Mthfs 5-formyltetrahydrofolate cyclo-ligase in Rattus norvegicus

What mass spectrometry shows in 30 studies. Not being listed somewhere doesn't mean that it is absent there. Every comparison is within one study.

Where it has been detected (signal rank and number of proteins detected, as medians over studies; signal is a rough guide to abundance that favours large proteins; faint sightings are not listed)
kidney tubules: #1000 of 5900 (1 study)
kidney: #1100 of 5100 (3 studies, 900 to 3000)
glomerulus: #1200 of 6200 (1 study)
liver: #1300 of 3500 (7 studies, 780 to 1800)
Sertoli cells: #1700 of 4400 (1 study)
primary hepatocytes: #1300 of 2200 (1 study)
testis: #2200 of 5600 (1 study)
spermatids: #1900 of 4200 (1 study)
cerebellum molecular layer: #2100 of 5100 (1 study)
cerebellar white matter: #2100 of 4900 (1 study)
spermatocytes: #2000 of 4300 (1 study)
NR8383 cells: #2600 of 6000 (1 study)
heart: #2700 of 4500 (2 studies, 2400 to 3100)
thymus: #2600 of 3800 (1 study)
atrial cardiomyocytes: #2800 of 4400 (1 study)
INS-1E cells: #4400 of 10000 (1 study)
lung: #3900 of 7600 (2 studies, 3000 to 4800)
R28 cells: #2900 of 4200 (1 study)
frontal cortex: #3900 of 6700 (1 study)
heart primordium: #4100 of 7200 (1 study)
bone marrow mesenchymal stromal cells: #4400 of 7300 (1 study)
primitive heart tube: #4300 of 7100 (1 study)
neurointermediate lobe of pituitary: #4700 of 7400 (2 studies, 4400 to 5000)

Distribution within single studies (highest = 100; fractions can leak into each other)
kidney 100, testis 35, lung 19, skeletal muscle 11
fractions of INS-1E cells: cytoplasm 100, membranes 62, whole 44, nucleus 7

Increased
angiotumoroid (tumor cells plus microvascular fragments) vs microvascular fragment spheroid, in angiotumoroids of primary rat breast tumor cells co-cultured with adipose-derived microvascular fragments in low-attachment culture vs spheroids of rat adipose-derived microvascular fragments grown in low-attachment culture: 1.8x (n=4)
NHE6 knockout vs wild type, in hippocampus of 8.5-month-old male rats: 1.4x (n=7)
3 days of differentiation vs undifferentiated myoblasts, in membrane-enriched fraction of rat L6 myoblast cell line differentiated into myotubes: 1.5x (n=3)
7-day myotubes vs undifferentiated myoblasts, in membrane-enriched fraction of rat L6 myoblast cell line differentiated into myotubes: 1.8x (n=3)

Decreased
thapsigargin 200 nM (16 h) vs untreated, in rat INS-1E insulinoma cells: 1.8x (n=2)
thapsigargin 200 nM (24 h) vs untreated, in rat INS-1E insulinoma cells: 1.6x (n=2)

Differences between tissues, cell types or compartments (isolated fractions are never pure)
brain vs liver, in Rattus norvegicus: quantified only in liver (n=3)
cytoplasm vs total lysate, in Rattus norvegicus INS-1E cells: 1.7x higher (n=3)
nucleus vs total lysate, in Rattus norvegicus INS-1E cells: 6.6x lower (n=3)
lung vs kidney, in Rattus norvegicus: 5.4x lower (n=4)
leg muscle vs kidney, in Rattus norvegicus: 8.6x lower (n=4)
testis vs kidney, in Rattus norvegicus: 2.7x lower (n=4)
testis vs liver, in Rattus norvegicus: 3.6x lower (n=3)